# Proteome of cultured primary human coronary and internal thoracic artery endothelial cells [1-432 of 4320]

Primary endothelial cells from human coronary artery and internal thoracic artery were grown in culture, and some were exposed to mitomycin C. Mitomycin C is an alkylating agent that cross-links DNA and is used here to impose genotoxic stress. Whole-cell lysates were analysed by label-free shotgun proteomics. This page pools untreated and treated cells of both origins.

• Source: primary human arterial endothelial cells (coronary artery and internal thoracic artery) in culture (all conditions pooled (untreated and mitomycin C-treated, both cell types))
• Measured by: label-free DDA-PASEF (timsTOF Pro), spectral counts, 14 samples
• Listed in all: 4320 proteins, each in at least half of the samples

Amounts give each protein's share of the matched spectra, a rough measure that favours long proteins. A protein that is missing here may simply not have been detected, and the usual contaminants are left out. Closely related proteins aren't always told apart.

AHNAK (Neuroblast differentiation-associated protein AHNAK): 11000 ppm; MYH9 (Myosin-9): 7600 ppm; PLEC (Plectin): 7300 ppm; DYNC1H1 (Cytoplasmic dynein 1 heavy chain 1): 6600 ppm; FLNB (Filamin-B): 5400 ppm; FLNA (Filamin-A): 4300 ppm; TLN1 (Talin-1): 3700 ppm; MACF1 (Microtubule-actin cross-linking factor 1, isoforms 1/2/3/4/5): 3700 ppm; PRKDC (DNA-dependent protein kinase catalytic subunit): 3600 ppm; HSPG2 (Basement membrane-specific heparan sulfate proteoglycan core protein): 3500 ppm; SPTAN1 (Spectrin alpha chain, non-erythrocytic 1): 3400 ppm; SPTBN1 (Spectrin beta chain, non-erythrocytic 1): 3400 ppm; CLTC (Clathrin heavy chain 1): 3200 ppm; VWF (von Willebrand factor): 2800 ppm; VIM (Vimentin): 2700 ppm; ACTN4 (Alpha-actinin-4): 2600 ppm; FASN (Fatty acid synthase): 2600 ppm; MYOF (Myoferlin): 2500 ppm; MSN (Moesin): 2500 ppm; IQGAP1 (Ras GTPase-activating-like protein IQGAP1): 2400 ppm; LMNA (Prelamin-A/C): 2200 ppm; EEF2 (Elongation factor 2): 2200 ppm; FLNC (Filamin-C): 2100 ppm; ACTB (Actin, cytoplasmic 1): 2100 ppm; VCP (Transitional endoplasmic reticulum ATPase): 2000 ppm; EPRS1 (Bifunctional glutamate/proline--tRNA ligase): 1900 ppm; NES (Nestin): 1900 ppm; PKM (Pyruvate kinase PKM): 1900 ppm; GAPDH (Glyceraldehyde-3-phosphate dehydrogenase): 1900 ppm.
COPA (Coatomer subunit alpha): 1900 ppm; HSP90B1 (Endoplasmin): 1900 ppm; ANXA2 (Annexin A2): 1900 ppm; AKAP12 (A-kinase anchor protein 12): 1800 ppm; MAP1B (Microtubule-associated protein 1B): 1800 ppm; HSPA5 (Endoplasmic reticulum chaperone BiP): 1700 ppm; DYSF (Dysferlin): 1700 ppm; HSPA8 (Heat shock cognate 71 kDa protein): 1700 ppm; HSPD1 (60 kDa heat shock protein, mitochondrial): 1700 ppm; HSP90AA1 (Heat shock protein HSP 90-alpha): 1700 ppm; GCN1 (Stalled ribosome sensor GCN1): 1700 ppm; VCL (Vinculin): 1700 ppm; PLS3 (Plastin-3): 1600 ppm; SNRNP200 (U5 small nuclear ribonucleoprotein 200 kDa helicase): 1600 ppm; ENO1 (Alpha-enolase): 1600 ppm; MVP (Major vault protein): 1600 ppm; MYO1C (Unconventional myosin-Ic): 1600 ppm; PDIA4 (Protein disulfide-isomerase A4): 1500 ppm; PFKP (ATP-dependent 6-phosphofructokinase, platelet type): 1500 ppm; PDIA3 (Protein disulfide-isomerase A3): 1500 ppm; PRPF8 (Pre-mRNA-processing-splicing factor 8): 1500 ppm; GDI2 (Rab GDP dissociation inhibitor beta): 1500 ppm; ACLY (ATP-citrate synthase): 1500 ppm; LRPPRC (Leucine-rich PPR motif-containing protein, mitochondrial): 1400 ppm; CTNNA1 (Catenin alpha-1): 1400 ppm; KIF5B (Kinesin-1 heavy chain): 1400 ppm; ACTN1 (Alpha-actinin-1): 1400 ppm; PXDN (Peroxidasin homolog): 1400 ppm; EIF3A (Eukaryotic translation initiation factor 3 subunit A): 1400 ppm.
GANAB (Neutral alpha-glucosidase AB): 1400 ppm; TKT (Transketolase): 1400 ppm; DHX9 (ATP-dependent RNA helicase A): 1400 ppm; RRBP1 (Ribosome-binding protein 1): 1400 ppm; CAP1 (Adenylyl cyclase-associated protein 1): 1300 ppm; ANXA6 (Annexin A6): 1300 ppm; MYH10 (Myosin-10): 1300 ppm; P4HB (Protein disulfide-isomerase): 1300 ppm; HSP90AB1 (Heat shock protein HSP 90-beta): 1300 ppm; HDLBP (Vigilin): 1300 ppm; THBS1 (Thrombospondin-1): 1300 ppm; TUBA1B (Tubulin alpha-1B chain): 1300 ppm; HNRNPU (Heterogeneous nuclear ribonucleoprotein U): 1300 ppm; PECAM1 (Platelet endothelial cell adhesion molecule): 1300 ppm; NCL (Nucleolin): 1300 ppm; ILF3 (Interleukin enhancer-binding factor 3): 1300 ppm; KTN1 (Kinectin): 1300 ppm; STIP1 (Stress-induced-phosphoprotein 1): 1300 ppm; EHD2 (EH domain-containing protein 2): 1300 ppm; COPB2 (Coatomer subunit beta'): 1300 ppm; CAD (Multifunctional protein CAD): 1300 ppm; TXNRD1 (Thioredoxin reductase 1, cytoplasmic): 1200 ppm; MAP4 (Microtubule-associated protein 4): 1200 ppm; WDR1 (WD repeat-containing protein 1): 1200 ppm; SND1 (Staphylococcal nuclease domain-containing protein 1): 1200 ppm; UTRN (Utrophin): 1200 ppm; HADHA (Trifunctional enzyme subunit alpha, mitochondrial): 1200 ppm; CCT3 (T-complex protein 1 subunit gamma): 1200 ppm; TGM2 (Protein-glutamine gamma-glutamyltransferase 2): 1200 ppm.
CCT7 (T-complex protein 1 subunit eta): 1200 ppm; CCT5 (T-complex protein 1 subunit epsilon): 1200 ppm; G6PD (Glucose-6-phosphate 1-dehydrogenase): 1200 ppm; HHIP (Hedgehog-interacting protein): 1200 ppm; CKAP4 (Cytoskeleton-associated protein 4): 1200 ppm; ANPEP (Aminopeptidase N): 1200 ppm; COPB1 (Coatomer subunit beta): 1200 ppm; TUBB (Tubulin beta chain): 1200 ppm; HNRNPA2B1 (Heterogeneous nuclear ribonucleoproteins A2/B1): 1200 ppm; FSCN1 (Fascin): 1200 ppm; HNRNPM (Heterogeneous nuclear ribonucleoprotein M): 1200 ppm; EEF1A1 (Elongation factor 1-alpha 1): 1200 ppm; HYOU1 (Hypoxia up-regulated protein 1): 1200 ppm; EEA1 (Early endosome antigen 1): 1200 ppm; DPYSL2 (Dihydropyrimidinase-related protein 2): 1200 ppm; IARS1 (Isoleucine--tRNA ligase, cytoplasmic): 1200 ppm; LMNB1 (Lamin-B1): 1200 ppm; IPO5 (Importin-5): 1100 ppm; UBA1 (Ubiquitin-like modifier-activating enzyme 1): 1100 ppm; ATP5F1B (ATP synthase F(1) complex subunit beta, mitochondrial): 1100 ppm; CCT2 (T-complex protein 1 subunit beta): 1100 ppm; TPR (Nucleoprotein TPR): 1100 ppm; ALDOA (Fructose-bisphosphate aldolase A): 1100 ppm; SERPINE1 (Plasminogen activator inhibitor 1): 1100 ppm; CCT8 (T-complex protein 1 subunit theta): 1100 ppm; MTHFD1 (C-1-tetrahydrofolate synthase, cytoplasmic): 1100 ppm; RPL4 (Large ribosomal subunit protein uL4): 1100 ppm; XRCC6 (X-ray repair cross-complementing protein 6): 1100 ppm; PSMD2 (26S proteasome non-ATPase regulatory subunit 2): 1100 ppm.
AP2B1 (AP-2 complex subunit beta): 1100 ppm; PGD (6-phosphogluconate dehydrogenase, decarboxylating): 1100 ppm; ESYT1 (Extended synaptotagmin-1): 1100 ppm; PGK1 (Phosphoglycerate kinase 1): 1100 ppm; EHD1 (EH domain-containing protein 1): 1100 ppm; LARS1 (Leucine--tRNA ligase, cytoplasmic): 1100 ppm; GARS1 (Glycine--tRNA ligase): 1100 ppm; ANXA5 (Annexin A5): 1100 ppm; PDCD6IP (Programmed cell death 6-interacting protein): 1100 ppm; FN1 (Fibronectin): 1100 ppm; UBR4 (E3 ubiquitin-protein ligase UBR4): 1100 ppm; HUWE1 (E3 ubiquitin-protein ligase HUWE1): 1100 ppm; CTNND1 (Catenin delta-1): 1100 ppm; ANXA1 (Annexin A1): 1100 ppm; HSPA4 (Heat shock 70 kDa protein 4): 1100 ppm; YWHAZ (14-3-3 protein zeta/delta): 1100 ppm; MYO6 (Unconventional myosin-VI): 1000 ppm; TPM4 (Tropomyosin alpha-4 chain): 1000 ppm; COPG1 (Coatomer subunit gamma-1): 1000 ppm; ATP1A1 (Sodium/potassium-transporting ATPase subunit alpha-1): 1000 ppm; CALD1 (Caldesmon): 1000 ppm; GPI (Glucose-6-phosphate isomerase): 1000 ppm; VARS1 (Valine--tRNA ligase): 1000 ppm; DDB1 (DNA damage-binding protein 1): 1000 ppm; ATP5F1A (ATP synthase F(1) complex subunit alpha, mitochondrial): 1000 ppm; MATR3 (Matrin-3): 1000 ppm; CAND1 (Cullin-associated NEDD8-dissociated protein 1): 1000 ppm; IMMT (MICOS complex subunit MIC60): 1000 ppm; HSPA9 (Stress-70 protein, mitochondrial): 1000 ppm.
SEC31A (Protein transport protein Sec31A): 1000 ppm; XRCC5 (X-ray repair cross-complementing protein 5): 1000 ppm; SF3B1 (Splicing factor 3B subunit 1): 1000 ppm; AARS1 (Alanine--tRNA ligase, cytoplasmic): 990 ppm; UGGT1 (UDP-glucose:glycoprotein glucosyltransferase 1): 980 ppm; RPN1 (Dolichyl-diphosphooligosaccharide--protein glycosyltransferase subunit 1): 970 ppm; CSE1L (Exportin-2): 970 ppm; MYO5A (Unconventional myosin-Va): 970 ppm; MCAM (Cell surface glycoprotein MUC18): 960 ppm; LAMB1 (Laminin subunit beta-1): 960 ppm; SWAP70 (Switch-associated protein 70): 960 ppm; PYGB (Glycogen phosphorylase, brain form): 960 ppm; WARS1 (Tryptophan--tRNA ligase, cytoplasmic): 950 ppm; RANBP2 (E3 SUMO-protein ligase RanBP2): 940 ppm; DCTN1 (Dynactin subunit 1): 940 ppm; KPNB1 (Importin subunit beta-1): 930 ppm; PARP1 (Poly [ADP-ribose] polymerase 1): 930 ppm; PLXND1 (Plexin-D1): 920 ppm; TRIM28 (Transcription intermediary factor 1-beta): 920 ppm; LMNB2 (Lamin-B2): 920 ppm; CAPN1 (Calpain-1 catalytic subunit): 920 ppm; TCP1 (T-complex protein 1 subunit alpha): 910 ppm; SYNCRIP (Heterogeneous nuclear ribonucleoprotein Q): 910 ppm; EIF4A1 (Eukaryotic initiation factor 4A-I): 910 ppm; DDX1 (ATP-dependent RNA helicase DDX1): 900 ppm; SFPQ (Splicing factor, proline- and glutamine-rich): 900 ppm; HNRNPA3 (Heterogeneous nuclear ribonucleoprotein A3): 900 ppm; HSPA1A (Heat shock 70 kDa protein 1A): 900 ppm; VPS35 (Vacuolar protein sorting-associated protein 35): 900 ppm.
RARS1 (Arginine--tRNA ligase, cytoplasmic): 890 ppm; ITGB1 (Integrin beta-1): 890 ppm; PSMD1 (26S proteasome non-ATPase regulatory subunit 1): 890 ppm; ATP2A2 (Sarcoplasmic/endoplasmic reticulum calcium ATPase 2): 890 ppm; AP2A1 (AP-2 complex subunit alpha-1): 890 ppm; CCT4 (T-complex protein 1 subunit delta): 880 ppm; LDHA (L-lactate dehydrogenase A chain): 880 ppm; KRT18 (Keratin, type I cytoskeletal 18): 880 ppm; PPP2R1A (Serine/threonine-protein phosphatase 2A 65 kDa regulatory subunit A alpha isoform): 880 ppm; RPS3A (Small ribosomal subunit protein eS1): 880 ppm; DDX5 (Probable ATP-dependent RNA helicase DDX5): 870 ppm; HK1 (Hexokinase-1): 870 ppm; NPEPPS (Puromycin-sensitive aminopeptidase): 870 ppm; HNRNPK (Heterogeneous nuclear ribonucleoprotein K): 860 ppm; GBE1 (1,4-alpha-glucan-branching enzyme): 860 ppm; TARS1 (Threonine--tRNA ligase 1, cytoplasmic): 860 ppm; RPL3 (Large ribosomal subunit protein uL3): 850 ppm; MYO1D (Unconventional myosin-Id): 850 ppm; PABPC1 (Polyadenylate-binding protein 1): 850 ppm; CANX (Calnexin): 840 ppm; CYFIP1 (Cytoplasmic FMR1-interacting protein 1): 840 ppm; GART (Trifunctional purine biosynthetic protein adenosine-3): 840 ppm; ITGAV (Integrin alpha-V): 840 ppm; ECPAS (Proteasome adapter and scaffold protein ECM29): 830 ppm; HSPH1 (Heat shock protein 105 kDa): 830 ppm; DDX3X (ATP-dependent RNA helicase DDX3X): 830 ppm; QARS1 (Glutamine--tRNA ligase): 830 ppm; EFTUD2 (116 kDa U5 small nuclear ribonucleoprotein component): 820 ppm; EIF4G1 (Eukaryotic translation initiation factor 4 gamma 1): 820 ppm.
CAPN2 (Calpain-2 catalytic subunit): 820 ppm; PSMC1 (26S proteasome regulatory subunit 4): 820 ppm; TAGLN2 (Transgelin-2): 820 ppm; TJP2 (Tight junction protein 2): 820 ppm; SEC23A (Protein transport protein Sec23A): 820 ppm; CCT6A (T-complex protein 1 subunit zeta): 810 ppm; PDLIM5 (PDZ and LIM domain protein 5): 810 ppm; MARS1 (Methionine--tRNA ligase, cytoplasmic): 810 ppm; PLOD1 (Procollagen-lysine,2-oxoglutarate 5-dioxygenase 1): 800 ppm; EIF3B (Eukaryotic translation initiation factor 3 subunit B): 800 ppm; TRIM25 (E3 ubiquitin/ISG15 ligase TRIM25): 790 ppm; RNH1 (Ribonuclease inhibitor): 790 ppm; TNPO1 (Transportin-1): 790 ppm; CAVIN1 (Caveolae-associated protein 1): 790 ppm; PSMD12 (26S proteasome non-ATPase regulatory subunit 12): 790 ppm; TUFM (Elongation factor Tu, mitochondrial): 790 ppm; SEPTIN7 (Septin-7): 780 ppm; PRDX6 (Peroxiredoxin-6): 780 ppm; HNRNPA1 (Heterogeneous nuclear ribonucleoprotein A1): 780 ppm; NAMPT (Nicotinamide phosphoribosyltransferase): 780 ppm; SERPINB9 (Serpin B9): 780 ppm; IFI16 (Gamma-interferon-inducible protein 16): 780 ppm; RAI14 (Ankycorbin): 780 ppm; CTNNB1 (Catenin beta-1): 780 ppm; PITRM1 (Presequence protease, mitochondrial): 770 ppm; ATP6V1A (V-type proton ATPase catalytic subunit A): 770 ppm; PGAM1 (Phosphoglycerate mutase 1): 770 ppm; PTBP1 (Polypyrimidine tract-binding protein 1): 770 ppm; ECE1 (Endothelin-converting enzyme 1): 770 ppm.
UBA6 (Ubiquitin-like modifier-activating enzyme 6): 760 ppm; PFAS (Phosphoribosylformylglycinamidine synthase): 760 ppm; PSMC4 (26S proteasome regulatory subunit 6B): 760 ppm; EHD4 (EH domain-containing protein 4): 760 ppm; IMPDH2 (Inosine-5'-monophosphate dehydrogenase 2): 760 ppm; DNM1L (Dynamin-1-like protein): 760 ppm; LDHB (L-lactate dehydrogenase B chain): 760 ppm; MMRN1 (Multimerin-1): 760 ppm; ARPC2 (Actin-related protein 2/3 complex subunit 2): 760 ppm; VDAC1 (Non-selective voltage-gated ion channel VDAC1): 750 ppm; PSMC2 (26S proteasome regulatory subunit 7): 750 ppm; HSD17B4 (Peroxisomal multifunctional enzyme type 2): 740 ppm; PFKL (ATP-dependent 6-phosphofructokinase, liver type): 740 ppm; EIF5B (Eukaryotic translation initiation factor 5B): 740 ppm; NONO (Non-POU domain-containing octamer-binding protein): 740 ppm; HNRNPH1 (Heterogeneous nuclear ribonucleoprotein H): 740 ppm; FLII (Protein flightless-1 homolog): 740 ppm; EPB41L3 (Band 4.1-like protein 3): 740 ppm; GNAI2 (Guanine nucleotide-binding protein G(i) subunit alpha-2): 740 ppm; RDX (Radixin): 740 ppm; YWHAE (14-3-3 protein epsilon): 740 ppm; CTTN (Src substrate cortactin): 730 ppm; SERPINH1 (Serpin H1): 730 ppm; ARCN1 (Coatomer subunit delta): 730 ppm; PSMC5 (26S proteasome regulatory subunit 8): 730 ppm; XPO1 (Exportin-1): 720 ppm; SSB (Lupus La protein): 720 ppm; NUMA1 (Nuclear mitotic apparatus protein 1): 720 ppm; RPS3 (Small ribosomal subunit protein uS3): 710 ppm.
PPP1CA (Serine/threonine-protein phosphatase PP1-alpha catalytic subunit): 710 ppm; PSAP (Prosaposin): 710 ppm; RECQL (ATP-dependent DNA helicase Q1): 710 ppm; TXNDC5 (Thioredoxin domain-containing protein 5): 710 ppm; PNP (Purine nucleoside phosphorylase): 710 ppm; RUVBL1 (RuvB-like 1): 700 ppm; KRT7 (Keratin, type II cytoskeletal 7): 700 ppm; ACTR3 (Actin-related protein 3): 700 ppm; LAP3 (Cytosol aminopeptidase): 700 ppm; UGDH (UDP-glucose 6-dehydrogenase): 700 ppm; TPI1 (Triosephosphate isomerase): 700 ppm; EEF1G (Elongation factor 1-gamma): 700 ppm; EIF4G2 (Eukaryotic translation initiation factor 4 gamma 2): 700 ppm; NPM1 (Nucleophosmin): 700 ppm; RNF213 (E3 ubiquitin-protein ligase RNF213): 690 ppm; NIBAN2 (Protein Niban 2): 690 ppm; SLC25A6 (ADP/ATP translocase 3): 690 ppm; LAMA4 (Laminin subunit alpha-4): 690 ppm; PTPRB (Receptor-type tyrosine-protein phosphatase beta): 690 ppm; CALR (Calreticulin): 690 ppm; RUVBL2 (RuvB-like 2): 690 ppm; NAA15 (N-alpha-acetyltransferase 15, NatA auxiliary subunit): 690 ppm; ACTR1A (Alpha-centractin): 690 ppm; UPF1 (Regulator of nonsense transcripts 1): 690 ppm; PPIA (Peptidyl-prolyl cis-trans isomerase A): 690 ppm; CFL1 (Cofilin-1): 690 ppm; EPHA2 (Ephrin type-A receptor 2): 680 ppm; PSMC3 (26S proteasome regulatory subunit 6A): 680 ppm; NOMO2 (BOS complex subunit NOMO2): 680 ppm.
GLG1 (Golgi apparatus protein 1): 680 ppm; SF3B3 (Splicing factor 3B subunit 3): 680 ppm; ATP2B4 (Plasma membrane calcium-transporting ATPase 4): 680 ppm; GSN (Gelsolin): 680 ppm; CCN1 (CCN family member 1): 670 ppm; DNM2 (Dynamin-2): 670 ppm; EZR (Ezrin): 670 ppm; EIF3C (Eukaryotic translation initiation factor 3 subunit C): 670 ppm; ATIC (Bifunctional purine biosynthesis protein ATIC): 670 ppm; PLOD2 (Procollagen-lysine,2-oxoglutarate 5-dioxygenase 2): 670 ppm; PPIB (Peptidyl-prolyl cis-trans isomerase B): 670 ppm; EIF2S3 (Eukaryotic translation initiation factor 2 subunit 3): 670 ppm; ITGA2 (Integrin alpha-2): 670 ppm; RPL6 (Large ribosomal subunit protein eL6): 670 ppm; SF3B2 (Splicing factor 3B subunit 2): 660 ppm; IPO7 (Importin-7): 660 ppm; GLUD1 (Glutamate dehydrogenase 1, mitochondrial): 660 ppm; PALM2AKAP2 (PALM2-AKAP2 fusion protein): 660 ppm; DPYSL3 (Dihydropyrimidinase-related protein 3): 660 ppm; GFPT1 (Glutamine--fructose-6-phosphate aminotransferase [isomerizing] 1): 650 ppm; FABP5 (Fatty acid-binding protein 5): 650 ppm; AHNAK2 (Protein AHNAK2): 650 ppm; HMOX1 (Heme oxygenase 1): 650 ppm; RPS4X (Small ribosomal subunit protein eS4, X isoform): 650 ppm; DDX17 (Probable ATP-dependent RNA helicase DDX17): 650 ppm; PDLIM1 (PDZ and LIM domain protein 1): 650 ppm; PARP4 (Protein mono-ADP-ribosyltransferase PARP4): 650 ppm; FHL2 (Four and a half LIM domains protein 2): 650 ppm; ATAD3A (ATPase family AAA domain-containing protein 3A): 640 ppm.
NCKAP1 (Nck-associated protein 1): 640 ppm; ACTR2 (Actin-related protein 2): 640 ppm; USP9X (Ubiquitin carboxyl-terminal hydrolase 9X): 640 ppm; ITGA5 (Integrin alpha-5): 640 ppm; RACK1 (Small ribosomal subunit protein RACK1): 640 ppm; FERMT2 (Fermitin family homolog 2): 640 ppm; RPSA (Small ribosomal subunit protein uS2): 640 ppm; PLIN3 (Perilipin-3): 630 ppm; HSPB1 (Heat shock protein beta-1): 630 ppm; MDH2 (Malate dehydrogenase, mitochondrial): 630 ppm; PFN1 (Profilin-1): 630 ppm; HNRNPUL2 (Heterogeneous nuclear ribonucleoprotein U-like protein 2): 630 ppm; ATL3 (Atlastin-3): 630 ppm; ACO2 (Aconitate hydratase, mitochondrial): 630 ppm; PYGL (Glycogen phosphorylase, liver form): 630 ppm; CYB5R3 (NADH-cytochrome b5 reductase 3): 630 ppm; STAT3 (Signal transducer and activator of transcription 3): 630 ppm; RPLP0 (Large ribosomal subunit protein uL10): 630 ppm; CORO1C (Coronin-1C): 620 ppm; KARS1 (Lysine--tRNA ligase): 620 ppm; CLIC4 (Chloride intracellular channel protein 4): 620 ppm; HNRNPL (Heterogeneous nuclear ribonucleoprotein L): 620 ppm; CDC37 (Hsp90 co-chaperone Cdc37): 620 ppm; DBN1 (Drebrin): 620 ppm; HMGB1 (High mobility group protein B1): 620 ppm; GOT2 (Aspartate aminotransferase, mitochondrial): 620 ppm; TUBB6 (Tubulin beta-6 chain): 620 ppm; RALA (Ras-related protein Ral-A): 620 ppm; DNAJC13 (DnaJ homolog subfamily C member 13): 620 ppm.
DHX15 (ATP-dependent RNA helicase DHX15): 620 ppm; ALDH18A1 (Delta-1-pyrroline-5-carboxylate synthase): 620 ppm; H4C1 (Histone H4): 610 ppm; FERMT3 (Fermitin family homolog 3): 610 ppm; PRDX1 (Peroxiredoxin-1): 610 ppm; SHMT2 (Serine hydroxymethyltransferase, mitochondrial): 610 ppm; RPN2 (Dolichyl-diphosphooligosaccharide--protein glycosyltransferase subunit 2): 610 ppm; CS (Citrate synthase, mitochondrial): 610 ppm; YARS1 (Tyrosine--tRNA ligase, cytoplasmic): 610 ppm; TPP2 (Tripeptidyl-peptidase 2): 610 ppm; IDH1 (Isocitrate dehydrogenase [NADP] cytoplasmic): 610 ppm; STRAP (Serine-threonine kinase receptor-associated protein): 610 ppm; IDH2 (Isocitrate dehydrogenase [NADP], mitochondrial): 610 ppm; ARPC1B (Actin-related protein 2/3 complex subunit 1B): 600 ppm; LAMC1 (Laminin subunit gamma-1): 600 ppm; PSMA1 (Proteasome subunit alpha type-1): 600 ppm; PSMD3 (26S proteasome non-ATPase regulatory subunit 3): 600 ppm; PLXNA2 (Plexin-A2): 600 ppm; ARHGDIB (Rho GDP-dissociation inhibitor 2): 600 ppm; TALDO1 (Transaldolase): 600 ppm; SERBP1 (SERPINE1 mRNA-binding protein 1): 600 ppm; USP14 (Ubiquitin carboxyl-terminal hydrolase 14): 590 ppm; RCN1 (Reticulocalbin-1): 590 ppm; BZW1 (eIF5-mimic protein 2): 590 ppm; RASIP1 (Ras-interacting protein 1): 590 ppm; CAPZB (F-actin-capping protein subunit beta): 590 ppm; STAT1 (Signal transducer and activator of transcription 1-alpha/beta): 580 ppm; MAP4K4 (Mitogen-activated protein kinase kinase kinase kinase 4): 580 ppm; PAPSS2 (Bifunctional 3'-phosphoadenosine 5'-phosphosulfate synthase 2): 580 ppm.
EIF4A3 (Eukaryotic initiation factor 4A-III): 580 ppm; CTSD (Cathepsin D): 580 ppm; HADHB (Trifunctional enzyme subunit beta, mitochondrial): 580 ppm; CKAP5 (Cytoskeleton-associated protein 5): 580 ppm; NARS1 (Asparagine--tRNA ligase, cytoplasmic): 580 ppm; RPL7A (Large ribosomal subunit protein eL8): 580 ppm; EIF3L (Eukaryotic translation initiation factor 3 subunit L): 570 ppm; SVIL (Supervillin): 570 ppm; RPS2 (Small ribosomal subunit protein uS5): 570 ppm; ZYX (Zyxin): 570 ppm; MAPRE1 (Microtubule-associated protein RP/EB family member 1): 570 ppm; PSMC6 (26S proteasome regulatory subunit 10B): 570 ppm; CNDP2 (Cytosolic non-specific dipeptidase): 570 ppm; CARS1 (Cysteine--tRNA ligase, cytoplasmic): 570 ppm; APLP2 (Amyloid beta precursor like protein 2): 570 ppm; PA2G4 (Proliferation-associated protein 2G4): 570 ppm; DARS1 (Aspartate--tRNA ligase, cytoplasmic): 570 ppm; YWHAQ (14-3-3 protein theta): 570 ppm; ANXA3 (Annexin A3): 570 ppm; ATP6V1B2 (V-type proton ATPase subunit B, brain isoform): 570 ppm; NOP56 (Nucleolar protein 56): 570 ppm; TJP1 (Tight junction protein 1): 560 ppm; ACO1 (Cytoplasmic aconitate hydratase): 560 ppm; ACAT1 (Acetyl-CoA acetyltransferase, mitochondrial): 560 ppm; PGM2 (Phosphopentomutase): 560 ppm; PAICS (Bifunctional phosphoribosylaminoimidazole carboxylase/phosphoribosylaminoimidazole succinocarboxamide synthetase): 560 ppm; HNRNPD (Heterogeneous nuclear ribonucleoprotein D0): 560 ppm; RTCB (RNA-splicing ligase RtcB homolog): 560 ppm; PSMD11 (26S proteasome non-ATPase regulatory subunit 11): 560 ppm.
HARS1 (Histidine--tRNA ligase, cytoplasmic): 560 ppm; OGDH (2-oxoglutarate dehydrogenase complex component E1): 560 ppm; FKBP4 (Peptidyl-prolyl cis-trans isomerase FKBP4): 560 ppm; CUL4B (Cullin-4B): 560 ppm; IGF2BP3 (Insulin-like growth factor 2 mRNA-binding protein 3): 560 ppm; RPL7 (Large ribosomal subunit protein uL30): 560 ppm; ALDH1A1 (Aldehyde dehydrogenase 1A1): 560 ppm; PDLIM7 (PDZ and LIM domain protein 7): 560 ppm; MYBBP1A (Myb-binding protein 1A): 550 ppm; DDX21 (Nucleolar RNA helicase 2): 550 ppm; GSPT1 (Eukaryotic peptide chain release factor GTP-binding subunit ERF3A): 550 ppm; UCHL1 (Ubiquitin carboxyl-terminal hydrolase isozyme L1): 550 ppm; ALDH2 (Aldehyde dehydrogenase, mitochondrial): 550 ppm; DOCK9 (Dedicator of cytokinesis protein 9): 550 ppm; ERAP1 (Endoplasmic reticulum aminopeptidase 1): 550 ppm; RAB1A (Ras-related protein Rab-1A): 550 ppm; RNPEP (Aminopeptidase B): 550 ppm; ACOT9 (Acyl-coenzyme A thioesterase 9, mitochondrial): 550 ppm; RAN (GTP-binding nuclear protein Ran): 550 ppm; HLA-B (HLA class I histocompatibility antigen, B alpha chain): 550 ppm; PRMT1 (Protein arginine N-methyltransferase 1): 550 ppm; EIF2S1 (Eukaryotic translation initiation factor 2 subunit 1): 550 ppm; PRKAR2A (cAMP-dependent protein kinase type II-alpha regulatory subunit): 550 ppm; LUZP1 (Leucine zipper protein 1): 550 ppm; DIAPH1 (Protein diaphanous homolog 1): 550 ppm; RPL8 (Large ribosomal subunit protein uL2): 540 ppm.

Von Willebrand factor and the basement-membrane proteoglycan perlecan (HSPG2) rank high, as expected for endothelial cells. Large cytoskeletal and scaffold proteins such as AHNAK, myosin-9, plectin and the filamins lead the list, which fits an adherent, migratory cell type. Because amounts are estimated from spectral counts, very large proteins tend to rank higher than their molar abundance would place them. The replicates are repeat cultures of commercially obtained cells, so they represent very few donors rather than many individuals.